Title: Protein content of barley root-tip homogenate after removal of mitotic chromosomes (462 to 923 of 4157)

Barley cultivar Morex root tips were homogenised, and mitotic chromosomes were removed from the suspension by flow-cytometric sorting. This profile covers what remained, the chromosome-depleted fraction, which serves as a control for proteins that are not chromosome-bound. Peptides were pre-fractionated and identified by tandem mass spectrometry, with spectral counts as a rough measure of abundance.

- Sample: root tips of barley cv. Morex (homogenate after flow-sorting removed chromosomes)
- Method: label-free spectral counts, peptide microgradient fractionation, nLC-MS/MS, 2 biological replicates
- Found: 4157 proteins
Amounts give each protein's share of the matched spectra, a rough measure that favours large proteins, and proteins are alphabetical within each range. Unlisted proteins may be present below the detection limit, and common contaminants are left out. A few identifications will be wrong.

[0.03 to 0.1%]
gene or accession,protein name
A0A287DVR0,S10_plectin domain-containing protein
A0A287DVR1,S10_plectin domain-containing protein
A0A287DVR8,S10_plectin domain-containing protein
A0A287E1B2,Leuk-A4-hydro_C domain-containing protein
A0A287E4A5,DNA helicase
A0A287E4A9,DNA helicase
A0A287E9F5,Uncharacterized protein
A0A287E9F9,Uncharacterized protein
A0A287E9H5,Uncharacterized protein
A0A287E9H6,Uncharacterized protein
A0A287E9I6,Uncharacterized protein
A0A287EG58,Methionine S-methyltransferase
A0A287EHL3,Uncharacterized protein
A0A287ENC4,Patatin
A0A287EQC9,Uncharacterized protein
A0A287EQD6,Uncharacterized protein
A0A287EQD8,Uncharacterized protein
A0A287EQD9,Uncharacterized protein
A0A287EVG1,40S ribosomal protein S4
A0A287EWS7,Uncharacterized protein
A0A287F0A4,Malic enzyme
A0A287F0Q4,Uncharacterized protein
A0A287F0R0,Uncharacterized protein
A0A287F0S2,Uncharacterized protein
A0A287F0S7,Uncharacterized protein
A0A287F0Y3,Histone H4
A0A287F1V1,Uncharacterized protein
A0A287F1X0,Uncharacterized protein
A0A287F2N1,Uncharacterized protein
A0A287F6T0,Uncharacterized protein
A0A287F7L6,Uncharacterized protein
A0A287FA85,Coatomer subunit gamma
A0A287FA91,Coatomer subunit gamma
A0A287FA93,Coatomer subunit gamma
A0A287FK93,Histone H4
A0A287FSN6,Histone H2B
A0A287FSX1,NAD(P)-bd_dom domain-containing protein
A0A287FX31,Coatomer subunit delta
A0A287FYF3,DNA helicase
A0A287FYG9,DNA helicase
A0A287FYH8,DNA helicase
A0A287FYI6,DNA helicase
A0A287FYI9,DNA helicase
A0A287FZ47,Guanosine nucleotide diphosphate dissociation inhibitor
A0A287G2Q0,Uncharacterized protein
A0A287G5M7,Uncharacterized protein
A0A287G6E7,Uncharacterized protein
A0A287GA50,Phosphotransferase
A0A287GBB2,Tr-type G domain-containing protein
A0A287GDK6,Histone H2B
A0A287GDL3,Histone H2B
A0A287GDL4,Histone H2B
A0A287GDP5,Histone H2B
A0A287GFF0,Histone H4
A0A287GFM8,Aldedh domain-containing protein
A0A287GFP5,Aldedh domain-containing protein
A0A287GFW2,6-phosphogluconate dehydrogenase decarboxylating
A0A287GFW4,6-phosphogluconate dehydrogenase decarboxylating
A0A287GFX8,6-phosphogluconate dehydrogenase decarboxylating
A0A287GFY6,6-phosphogluconate dehydrogenase decarboxylating
A0A287GHA7,26S proteasome non-ATPase regulatory subunit 1 homolog
A0A287GJ75,Nop domain-containing protein
A0A287GJ77,Nop domain-containing protein
A0A287GJ90,Nop domain-containing protein
A0A287GM20,Ubiquitin-like domain-containing protein
A0A287GM23,Ubiquitin-like domain-containing protein
A0A287GM42,Ubiquitin-like domain-containing protein
A0A287GM61,Ubiquitin-like domain-containing protein
A0A287GP52,Uncharacterized protein
A0A287GP67,Uncharacterized protein
A0A287GP79,Uncharacterized protein
A0A287GP94,Uncharacterized protein
A0A287GQ60,Histone H2B
A0A287GTM5,V-type proton ATPase subunit C
A0A287GTN3,V-type proton ATPase subunit C
A0A287GTQ9,V-type proton ATPase subunit C
A0A287GTR5,V-type proton ATPase subunit C
A0A287GTZ8,Uncharacterized protein
A0A287GU29,Uncharacterized protein
A0A287H1I2,Uncharacterized protein
A0A287H1N7,Uncharacterized protein
A0A287H5I6,AAA domain-containing protein
A0A287H8R8,Uncharacterized protein
A0A287H8Z0,NAD(P)-bd_dom domain-containing protein
A0A287HAI4,Nop domain-containing protein
A0A287HAJ5,Nop domain-containing protein
A0A287HAK5,Nop domain-containing protein
A0A287HAR0,Nop domain-containing protein
A0A287HAS5,Nop domain-containing protein
A0A287HAT0,Nop domain-containing protein
A0A287HAT5,Nop domain-containing protein
A0A287HGA0,Uncharacterized protein
A0A287HGA5,Uncharacterized protein
A0A287HH01,PUA domain-containing protein
A0A287HH39,PUA domain-containing protein
A0A287HHB1,PUA domain-containing protein
A0A287HHB3,PUA domain-containing protein
A0A287HHC4,PUA domain-containing protein
A0A287HJ36,Phospho-2-dehydro-3-deoxyheptonate aldolase
A0A287HQK5,Tubulin alpha chain
A0A287HT04,Pyruvate kinase
A0A287I2W7,Uncharacterized protein
A0A287I370,Uncharacterized protein
A0A287I6S8,Eukaryotic translation initiation factor 5A
A0A287IDI2,Cytochrome b-c1 complex subunit Rieske mitochondrial
A0A287IDK5,Cytochrome b-c1 complex subunit Rieske mitochondrial
A0A287IDP0,Cytochrome b-c1 complex subunit Rieske mitochondrial
A0A287IFH6,Uncharacterized protein
A0A287IFP0,Ribosomal_L18_c domain-containing protein
A0A287IFP9,Ribosomal_L18_c domain-containing protein
A0A287IFQ4,Ribosomal_L18_c domain-containing protein
A0A287IV68,Predicted protein
A0A287IZF3,Histone H4
A0A287J3C4,Histone H4
A0A287J8A4,Uncharacterized protein
A0A287JG07,Plasma membrane ATPase
A0A287JG58,Plasma membrane ATPase
A0A287JGQ1,Uncharacterized protein
A0A287JGQ2,Uncharacterized protein
A0A287JND5,Pyruvate kinase
A0A287JQB4,Calreticulin
A0A287JT14,Peroxidase
A0A287K5E1,Histone H2B
A0A287KAZ4,Histone domain-containing protein
A0A287KC03,Uncharacterized protein
A0A287KC55,Uncharacterized protein
A0A287KHE9,Uncharacterized protein
A0A287KMI5,Uncharacterized protein
A0A287KMK0,Uncharacterized protein
A0A287KQS6,Importin subunit alpha
A0A287KQT0,Importin subunit alpha
A0A287KUM4,Coatomer subunit beta
A0A287KUM9,Coatomer subunit beta
A0A287KUN1,Coatomer subunit beta
A0A287KYK9,DNA helicase
A0A287KYN3,DNA helicase
A0A287L0R8,ATP synthase subunit 4
A0A287L3J5,Uncharacterized protein
A0A287L3K7,Uncharacterized protein
A0A287L4J2,Uncharacterized protein
A0A287L4J4,Uncharacterized protein
A0A287LG21,Vacuolar proton pump subunit B
A0A287LUQ6,Uncharacterized protein
A0A287LUR3,Uncharacterized protein
A0A287LUR5,Uncharacterized protein
A0A287LUS2,Uncharacterized protein
A0A287LUS7,Uncharacterized protein
A0A287LUT5,Uncharacterized protein
A0A287M1N6,Alpha-1 4 glucan phosphorylase
A0A287M1P4,Alpha-1 4 glucan phosphorylase
A0A287M1P5,Alpha-1 4 glucan phosphorylase
A0A287M1P6,Alpha-1 4 glucan phosphorylase
A0A287M1Q7,Alpha-1 4 glucan phosphorylase
A0A287M1Q8,Alpha-1 4 glucan phosphorylase
A0A287M1R7,Alpha-1 4 glucan phosphorylase
A0A287M3I7,Uncharacterized protein
A0A287M3J9,Uncharacterized protein
A0A287M3W2,Histone H4
A0A287M417,Uncharacterized protein
A0A287M423,Uncharacterized protein
A0A287M426,Uncharacterized protein
A0A287MAN6,Dolichyl-diphosphooligosaccharide--protein glycosyltransferase subunit 2
A0A287MB57,Obg-like ATPase 1
A0A287MCU7,Uncharacterized protein
A0A287MWL4,Ubiquitin-like domain-containing protein
A0A287MWL5,Ubiquitin-like domain-containing protein
A0A287MWL6,Ubiquitin-like domain-containing protein
A0A287MWL7,Ubiquitin-like domain-containing protein
A0A287MWL8,Ubiquitin-like domain-containing protein
A0A287MY80,Aminopeptidase
A0A287MYC1,Aminopeptidase
A0A287N3B2,14_3_3 domain-containing protein
A0A287N3F9,Coatomer subunit alpha
A0A287N3G0,Uncharacterized protein
A0A287N3I2,Uncharacterized protein
A0A287N3M4,Uncharacterized protein
A0A287N3N2,Uncharacterized protein
A0A287N3N4,Uncharacterized protein
A0A287N4N2,Uncharacterized protein
A0A287N7K1,Serine hydroxymethyltransferase
A0A287N7L4,Serine hydroxymethyltransferase
A0A287N7P9,Serine hydroxymethyltransferase
A0A287N7V8,Serine hydroxymethyltransferase
A0A287N8U8,Uncharacterized protein
A0A287N8Y3,Uncharacterized protein
A0A287N976,Uncharacterized protein
A0A287NHN1,UDP-glucose 6-dehydrogenase
A0A287NIW3,Histone H4
A0A287NSN7,W2 domain-containing protein
A0A287NSQ9,W2 domain-containing protein
A0A287NVR9,14_3_3 domain-containing protein
A0A287NWS6,ATP synthase subunit alpha
A0A287P0S6,Ricin B-type lectin domain-containing protein
A0A287P4K2,AAA domain-containing protein
A0A287P512,UBA_e1_C domain-containing protein
A0A287P557,UBA_e1_C domain-containing protein
A0A287P5E6,UBA_e1_C domain-containing protein
A0A287P697,UBA_e1_C domain-containing protein
A0A287P6H5,Uncharacterized protein
A0A287P8D6,Uncharacterized protein
A0A287P9J5,Uncharacterized protein
A0A287PDT2,Ubiquitin-like domain-containing protein
A0A287PE35,Coatomer subunit gamma
A0A287PEH3,Coatomer subunit gamma
A0A287PF76,Coatomer subunit gamma
A0A287PKY9,PCI domain-containing protein
A0A287PKZ5,PCI domain-containing protein
A0A287PL58,PCI domain-containing protein
A0A287PL63,PCI domain-containing protein
A0A287PM62,Phosphoserine aminotransferase
A0A287PRH1,Histone domain-containing protein
A0A287PRH9,Histone domain-containing protein
A0A287PRJ7,Histone domain-containing protein
A0A287PRP0,Histone domain-containing protein
A0A287PSE3,Uncharacterized protein
A0A287PSG4,Histone domain-containing protein
A0A287PWX6,Uncharacterized protein
A0A287Q8Z0,Meth_synt_1 domain-containing protein
A0A287Q905,Meth_synt_1 domain-containing protein
A0A287QYS2,Uncharacterized protein
A0A287R153,Uncharacterized protein
A0A287R332,UBA_e1_C domain-containing protein
A0A287R691,Polyadenylate-binding protein
A0A287R6B4,Polyadenylate-binding protein
A0A287R7R3,Uncharacterized protein
A0A287R7Y9,Uncharacterized protein
A0A287RAF3,Uncharacterized protein
A0A287RIC1,Eukaryotic translation initiation factor 3 subunit C
A0A287RK86,Uncharacterized protein
A0A287RP18,Glucose-6-phosphate isomerase
A0A287RP57,Glucose-6-phosphate isomerase
A0A287RPB1,Glucose-6-phosphate isomerase
A0A287RPU7,HATPase_c domain-containing protein
A0A287RRS8,Eukaryotic translation initiation factor 3 subunit E
A0A287RXA5,Uncharacterized protein
A0A287S126,Uncharacterized protein
A0A287S181,Uncharacterized protein
A0A287S1A7,Uncharacterized protein
A0A287S1D0,Uncharacterized protein
A0A287S2H0,PCI domain-containing protein
A0A287S2L1,PCI domain-containing protein
A0A287S2T5,PCI domain-containing protein
A0A287S5P4,Histone H4
A0A287SBF4,Histone H2A
A0A287SMF7,Uncharacterized protein
A0A287SQM1,Uncharacterized protein
A0A287SQU5,Uncharacterized protein
A0A287SQV8,Uncharacterized protein
A0A287SRK3,Uncharacterized protein
A0A287SRM1,Uncharacterized protein
A0A287SVP4,Uncharacterized protein
A0A287SY08,Uncharacterized protein
A0A287SZZ9,PCI domain-containing protein
A0A287T018,PCI domain-containing protein
A0A287T025,Tr-type G domain-containing protein
A0A287T069,PCI domain-containing protein
A0A287T2T8,Uncharacterized protein
A0A287T677,Acetyltransferase component of pyruvate dehydrogenase complex
A0A287T697,Acetyltransferase component of pyruvate dehydrogenase complex
A0A287T6G0,Acetyltransferase component of pyruvate dehydrogenase complex
A0A287T7U8,Histone H2B
A0A287T7V2,Histone H2B
A0A287TB36,Histone H4
A0A287TDM0,Histone H4
A0A287TQX6,Histone H4
A0A287TZV3,Vacuolar proton pump subunit B
A0A287U044,Vacuolar proton pump subunit B
A0A287U1D3,Uncharacterized protein
A0A287U1D7,Uncharacterized protein
A0A287U4Q4,ATP synthase subunit alpha
A0A287UAX6,Ribosomal_L14e domain-containing protein
A0A287UAY9,Ribosomal_L14e domain-containing protein
A0A287UL55,Uncharacterized protein
A0A287ULD4,Uncharacterized protein
A0A287US88,Uncharacterized protein
A0A287USN0,Uncharacterized protein
A0A287UVR8,Uncharacterized protein
A0A287UVV6,Uncharacterized protein
A0A287UW89,Uncharacterized protein
A0A287UY47,Uncharacterized protein
A0A287V2I9,AAA domain-containing protein
A0A287V4V8,Uncharacterized protein
A0A287V6Y4,Uncharacterized protein
A0A287V720,Aconitate hydratase
A0A287V7D1,Aconitate hydratase
A0A287VBR9,Acyl-coenzyme A oxidase
A0A287VBS9,Acyl-coenzyme A oxidase
A0A287VF44,Uncharacterized protein
A0A287VF48,Uncharacterized protein
A0A287VLQ2,Coatomer subunit beta'
A0A287VLQ6,Coatomer subunit beta'
A0A287VLQ8,Coatomer subunit beta'
A0A287VLS6,Coatomer subunit beta'
A0A287VLT7,Coatomer subunit beta'
A0A287VU10,40S ribosomal protein S30
A0A287VUP7,40S ribosomal protein S30
A0A287VV58,Ribosomal_S10 domain-containing protein
A0A287W2Y8,Annexin
A0A287W7I7,Uncharacterized protein
A0A287W884,Uncharacterized protein
A0A287W9F9,Aldedh domain-containing protein
A0A287WJ88,Uncharacterized protein
A0A287WJA5,Uncharacterized protein
A0A287WJC8,Uncharacterized protein
A0A287WJG0,Uncharacterized protein
A0A287WWY0,Glyceraldehyde-3-phosphate dehydrogenase
A0A287WX17,Glyceraldehyde-3-phosphate dehydrogenase
A0A287WXA1,Glyceraldehyde-3-phosphate dehydrogenase
A0A287X7A0,Vacuolar proton pump subunit B
A0A287X7T1,Uncharacterized protein
A0A287X931,Uncharacterized protein
A0A287XIU8,Uncharacterized protein
A0A287XSN9,Histone H2B
A0A287XSX0,Histone H2B
A0A287XW61,Uncharacterized protein
A0A287XWD3,Uncharacterized protein
A0A287XWS8,Uncharacterized protein
A0A287XWT8,Uncharacterized protein
atp4,ATP synthase subunit 4
F2CTL9,Peroxidase
F2CUI5,Predicted protein
F2CV33,Predicted protein
F2CV88,40S ribosomal protein S26
F2CZ65,Predicted protein
F2D0U3,Predicted protein
F2D355,40S ribosomal protein S16
F2D3Q4,Predicted protein
F2D861,Predicted protein
F2DIT7,Predicted protein
F2DQW5,Cytochrome b-c1 complex subunit Rieske mitochondrial
F2EC14,Predicted protein
F2EDB5,Predicted protein
GST6,Glutathione transferase
LOC123395014,Prohibitin
LOC123395040,Predicted protein
LOC123399072,Predicted protein
LOC123400115,Predicted protein
LOC123400202,Predicted protein
LOC123401124,RNA helicase
LOC123401217,Citrate synthase
LOC123404752,Patatin
LOC123406953,Vacuolar proton pump subunit B
LOC123406977,Dolichyl-diphosphooligosaccharide--protein glycosyltransferase 48 kDa subunit
LOC123407557,isoleucine--tRNA ligase
LOC123408573,Glyceraldehyde-3-phosphate dehydrogenase
LOC123409817,Annexin
LOC123412296,H(+)-exporting diphosphatase
LOC123413388,Predicted protein
LOC123424419,Aminotran_1_2 domain-containing protein
LOC123424599,26S proteasome regulatory subunit 6B homolog
LOC123424734,Ribosomal protein L19
LOC123426333,Eukaryotic translation initiation factor 5A
LOC123427729,DNA helicase
LOC123428033,Predicted protein
LOC123429101,Histone H2A
LOC123442185,Coatomer subunit delta
LOC123442870,Guanosine nucleotide diphosphate dissociation inhibitor
LOC123443308,leucine--tRNA ligase
LOC123443358,Histone H2B
LOC123443379,Importin subunit alpha
LOC123443551,Ligase_CoA domain-containing protein
LOC123443885,Uncharacterized protein
LOC123445235,Predicted protein
LOC123445351,glutathione transferase
LOC123448408,Predicted protein
LOC123448684,Ribosomal protein L19
LOC123448744,Predicted protein
LOC123448832,Argininosuccinate lyase
LOC123449455,Nucleolar protein 56
LOC123449476,Predicted protein
LOC123451266,GTP-binding nuclear protein
LOC123451957,aspartate--tRNA ligase
LOC123452177,Histone H2A
LOC123452183,Predicted protein
LOC123452849,RNA helicase
M0UFX2,Uncharacterized protein
M0UKE8,Tubulin alpha chain
M0UP66,Uncharacterized protein
M0UPJ0,Cytochrome b-c1 complex subunit Rieske mitochondrial
M0UX47,Uncharacterized protein
M0V752,Obg-like ATPase 1
M0VIF1,Uncharacterized protein
M0VJ84,Acetyltransferase component of pyruvate dehydrogenase complex
M0VS36,Eukaryotic translation initiation factor 3 subunit L
M0VYX8,Uncharacterized protein
M0WUX6,Uncharacterized protein
M0WVV5,Uncharacterized protein
M0WZ25,Uncharacterized protein
M0WZU2,Uncharacterized protein
M0XH80,26S proteasome non-ATPase regulatory subunit 1 homolog
M0XJL4,Uncharacterized protein
M0XU84,UDP-glucose 6-dehydrogenase
M0XXL9,Pyruvate kinase
M0XYI8,Uncharacterized protein
M0Y3W8,Peroxidase
M0Y8I0,Uncharacterized protein
M0YAZ9,Vacuolar proton pump subunit B
M0YIK4,Eukaryotic translation initiation factor 3 subunit C
M0YIZ9,Pyruvate carboxyltransferase domain-containing protein
M0YJ76,Uncharacterized protein
M0YRL2,Peroxidase
M0YT49,Uncharacterized protein
M0YTA8,Tr-type G domain-containing protein
M0Z1R8,Uncharacterized protein
MCM7,DNA replication licensing factor MCM7
PFP-BETA,Pyrophosphate--fructose 6-phosphate 1-phosphotransferase subunit beta

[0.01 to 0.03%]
gene or accession,protein name
A0A287ERI0,Uncharacterized protein
A0A287EUU8,Uncharacterized protein
A0A287FGZ3,Uncharacterized protein
A0A287H7K0,Uncharacterized protein
A0A287HD37,WD_REPEATS_REGION domain-containing protein
A0A287HD61,WD_REPEATS_REGION domain-containing protein
A0A287HL17,KH type-2 domain-containing protein
A0A287HLD8,KH type-2 domain-containing protein
A0A287HQI0,TOG domain-containing protein
A0A287HQS6,TOG domain-containing protein
A0A287LG33,Glycine cleavage system P protein
A0A287MB83,AA_TRNA_LIGASE_II domain-containing protein
A0A287MB87,AA_TRNA_LIGASE_II domain-containing protein
A0A287MB90,AA_TRNA_LIGASE_II domain-containing protein
A0A287MB92,AA_TRNA_LIGASE_II domain-containing protein
A0A287MB96,AA_TRNA_LIGASE_II domain-containing protein
A0A287MB99,AA_TRNA_LIGASE_II domain-containing protein
A0A287NVB1,Eukaryotic translation initiation factor 3 subunit I
A0A287Q7C1,RRM domain-containing protein
A0A287Q7C7,RRM domain-containing protein
A0A287S3C7,Uncharacterized protein
A0A287S3D2,Uncharacterized protein
A0A287S3D6,Uncharacterized protein
A0A287S3D7,Uncharacterized protein
A0A287S3E1,Uncharacterized protein
A0A287S3G3,Uncharacterized protein
A0A287S3H8,Uncharacterized protein
A0A287S3N6,Uncharacterized protein
A0A287T3G5,Uncharacterized protein
A0A287T3H0,Uncharacterized protein
A0A287T7G7,Uncharacterized protein
A0A287TEA2,Eukaryotic translation initiation factor 3 subunit F
A0A287UVR0,Uncharacterized protein
A0A287UVR2,Uncharacterized protein
A0A287UVR4,Uncharacterized protein
A0A287UVW3,Uncharacterized protein
A0A287UW94,Uncharacterized protein
A0A287V4M0,Ribosomal protein L37
A0A287V524,Ribosomal protein L37
A0A287V735,Uncharacterized protein
A0A287VMX4,Uncharacterized protein
A0A287VMY8,Uncharacterized protein
A0A287VND0,Uncharacterized protein
A0A287XZT7,Delta24(25)-sterol reductase
DIM,Delta24(25)-sterol reductase
F2DBR3,Ribosomal protein L37
LOC123401973,Eukaryotic translation initiation factor 3 subunit F
LOC123406994,Delta24(25)-sterol reductase
LOC123448541,Eukaryotic translation initiation factor 3 subunit I
LOC123449448,Predicted protein
LOC123451782,T-complex protein 1 subunit beta
M0UFE4,WD_REPEATS_REGION domain-containing protein
M0UG58,KH type-2 domain-containing protein
M0UXA5,Glyceraldehyde-3-phosphate dehydrogenase
M0XLI5,Uncharacterized protein
M0YC48,TIP120 domain-containing protein